SLC39A10 Solute carrier family 39 member 10, Chlorocebus sabaeus [A0A0D9RHV8]

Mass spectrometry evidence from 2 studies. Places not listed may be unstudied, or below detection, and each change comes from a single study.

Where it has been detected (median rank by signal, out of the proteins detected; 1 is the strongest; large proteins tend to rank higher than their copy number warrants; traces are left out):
Vero E6 cells (Chlorocebus sabaeus with Severe acute respiratory syndrome coronavirus 2) [#2100 of 6100 (1 study)]
COS-7 cells [#4000 of 7900 (1 study)]

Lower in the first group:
Vero E6 African green monkey kidney cells; SARS-CoV-2 infection (24 h) vs mock: 1.5× (n=3)